SKG6, Protein SKG6 in Saccharomyces cerevisiae [P32900]

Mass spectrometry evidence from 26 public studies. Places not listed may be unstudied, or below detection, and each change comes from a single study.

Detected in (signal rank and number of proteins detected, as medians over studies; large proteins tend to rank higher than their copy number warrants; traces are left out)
cultured cells | #2400 of 3800 (17 studies, middle half 2000 to 2600)

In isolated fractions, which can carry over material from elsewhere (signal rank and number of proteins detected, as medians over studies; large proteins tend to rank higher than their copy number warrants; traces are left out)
cultured cells, carbonate-washed membranes | #640 of 2900 (1 study)

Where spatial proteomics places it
plasma membrane | yeast cells

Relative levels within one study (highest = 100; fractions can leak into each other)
fractions of cultured cells: carbonate-washed membranes 100, ER membranes, Rtn1 immunoisolation 65, crude membranes 45, whole 28
fractions of cultured cells: 30 kDa filter retentate 100, 50 kDa filter retentate 95, 100 kDa filter retentate 48

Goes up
2 h recovery vs YPE growth, wild type — Saccharomyces cerevisiae cells — 2.4x (n=3)

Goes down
tunicamycin (4 h) vs untreated — wild-type Saccharomyces cerevisiae cells grown in SCD medium — 4.7x (n=4)
rpn4 deletion vs wild type, both untreated — wild-type Saccharomyces cerevisiae cells grown in SCD medium — 2.4x (n=4)
2 h glycerol at 37°C vs glucose, wild type — Saccharomyces cerevisiae BY4741 cells — 2.6x (n=4)
atg13 pho81 double deletion vs wild type, both under nitrogen starvation — Saccharomyces cerevisiae W303-derived yeast cells — quantified only in WT N-starved (n=3)
2 ug/ml tunicamycin (3 h) vs untreated — whole-cell homogenate of Saccharomyces cerevisiae (strain SSY122) cells grown in SCD medium — quantified only in untreated (n=3)

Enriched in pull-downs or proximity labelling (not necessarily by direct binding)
eGFP-Atg8 pull-down (wild-type Ede1) vs untagged control — anti-GFP pull-downs from rapamycin-treated Saccharomyces cerevisiae cells — 2.5x (n=4)
eGFP-Atg8 pull-down (Ede1 AIM mutant) vs untagged control — anti-GFP pull-downs from rapamycin-treated Saccharomyces cerevisiae cells — 2.4x (n=4)

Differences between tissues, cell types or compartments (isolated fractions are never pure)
Rtn1-isolated ER membranes vs whole cell lysate — Saccharomyces cerevisiae cells expressing Rtn1 bait grown in SCD complete medium — 5.4x higher (n=3)

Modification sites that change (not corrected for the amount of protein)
S126 phosphorylation (P32900): nitrogen starvation vs exponential growth, wild type — Saccharomyces cerevisiae wild-type cells grown in synthetic dextrose complete medium — 1.9x lower (n=6)
S126 phosphorylation (P32900): starvation vs exponential growth — Saccharomyces cerevisiae BY4741 cells — 11x lower (n=2)
S137 phosphorylation (P32900): heat shock vs exponential growth, both untreated — Saccharomyces cerevisiae cells grown in SD medium — quantified only in heat shock untreated (n=3)
S137 phosphorylation (P32900): starvation vs exponential growth — Saccharomyces cerevisiae BY4741 cells — 10x lower (n=2)
S157 and/or S160 and/or S161 phosphorylation (P32900): heat shock vs exponential growth, both untreated — Saccharomyces cerevisiae cells grown in SD medium — quantified only in heat shock untreated (n=3)
S219 phosphorylation (P32900): rapamycin for 1 h vs untreated, in npr1 deletion cells — Saccharomyces cerevisiae cells grown in synthetic dextrose complete medium — 2.1x lower (n=3)
S219 phosphorylation (P32900): starvation vs exponential growth — Saccharomyces cerevisiae BY4741 cells — 11x lower (n=2)
S222 phosphorylation (P32900): starvation vs exponential growth — Saccharomyces cerevisiae BY4741 cells — 9.1x lower (n=2)
S229 phosphorylation (P32900): nitrogen starvation vs exponential growth, wild type — Saccharomyces cerevisiae wild-type cells grown in synthetic dextrose complete medium — 2.4x lower (n=6)
S229 phosphorylation (P32900): starvation vs exponential growth — Saccharomyces cerevisiae BY4741 cells — quantified only in Exponential (n=2)
S237 phosphorylation (P32900): nitrogen starvation vs exponential growth, wild type — Saccharomyces cerevisiae wild-type cells grown in synthetic dextrose complete medium — 2.3x lower (n=6)
S245 and/or S248 phosphorylation (P32900): 8 days of starvation vs exponential growth, both untreated — Saccharomyces cerevisiae cells grown in SD medium — quantified only in exponential untreated (n=3)
S251 phosphorylation (P32900): 8 days of starvation vs exponential growth, both untreated — Saccharomyces cerevisiae cells grown in SD medium — 140x lower (n=3)
S346 phosphorylation (P32900): starvation vs exponential growth — Saccharomyces cerevisiae BY4741 cells — quantified only in Exponential (n=2)
S369 phosphorylation (P32900): heat shock vs exponential growth, both untreated — Saccharomyces cerevisiae cells grown in SD medium — quantified only in exponential untreated (n=3)
S369 phosphorylation (P32900): nitrogen starvation vs exponential growth, wild type — Saccharomyces cerevisiae wild-type cells grown in synthetic dextrose complete medium — 1.8x lower (n=6)
S453 phosphorylation (P32900): rapamycin for 1 h vs untreated, in npr1 deletion cells — Saccharomyces cerevisiae cells grown in synthetic dextrose complete medium — 1.8x lower (n=3)
S473 phosphorylation (P32900): rapamycin for 1 h vs untreated, in npr1 deletion cells — Saccharomyces cerevisiae cells grown in synthetic dextrose complete medium — 1.8x lower (n=3)
S632 phosphorylation (P32900): nitrogen starvation vs exponential growth, wild type — Saccharomyces cerevisiae wild-type cells grown in synthetic dextrose complete medium — 1.7x lower (n=6)
S639 phosphorylation (P32900): rapamycin for 1 h vs untreated, in npr1 deletion cells — Saccharomyces cerevisiae cells grown in synthetic dextrose complete medium — 2.1x lower (n=3)
S639 phosphorylation (P32900): nitrogen starvation vs exponential growth, wild type — Saccharomyces cerevisiae wild-type cells grown in synthetic dextrose complete medium — 1.6x lower (n=6)
S659 phosphorylation (P32900): rapamycin for 1 h vs untreated, in npr1 deletion cells — Saccharomyces cerevisiae cells grown in synthetic dextrose complete medium — 1.6x lower (n=3)
T169 phosphorylation (P32900): nocodazole mitotic arrest (90 min) vs early S-phase (30 min) after release from G1 — W303 Saccharomyces cerevisiae cells synchronized in G1 with alpha factor and released — 1.7x lower (n=3)
T169 phosphorylation (P32900): starvation vs exponential growth — Saccharomyces cerevisiae BY4741 cells — 5.1x lower (n=2)
T232 phosphorylation (P32900): nitrogen starvation vs exponential growth, wild type — Saccharomyces cerevisiae wild-type cells grown in synthetic dextrose complete medium — 2.4x lower (n=6)
T232 phosphorylation (P32900): starvation vs exponential growth — Saccharomyces cerevisiae BY4741 cells — quantified only in Exponential (n=2)